SAOUHSC_02468 – Acetolactate synthase, putative in Staphylococcus aureus

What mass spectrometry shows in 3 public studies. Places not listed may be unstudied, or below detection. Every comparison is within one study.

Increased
- pknB deletion vs wild type — Staphylococcus aureus cultures exposed to acidic DMEM — 1.9-fold (n=4)

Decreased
- A549 cell infection environment vs TSB medium — ciprofloxacin-sensitive Staphylococcus aureus (strain NCTC 8325 background) — 1.5-fold (n=3)
- ciprofloxacin-resistant vs ciprofloxacin-sensitive strain, both in TSB medium — ciprofloxacin-resistant Staphylococcus aureus (strain NCTC 8325 background) vs ciprofloxacin-sensitive Staphylococcus aureus (strain NCTC 8325 background) — 1.5-fold (n=3)
- monensin-resistant mutant 2 vs susceptible parent strain — Staphylococcus aureus USA300 JE2 strains grown in Mueller-Hinton broth — 2.1-fold (n=2)
- monensin-resistant mutant 4 vs susceptible parent strain — Staphylococcus aureus USA300 JE2 strains grown in Mueller-Hinton broth — 1.8-fold (n=2)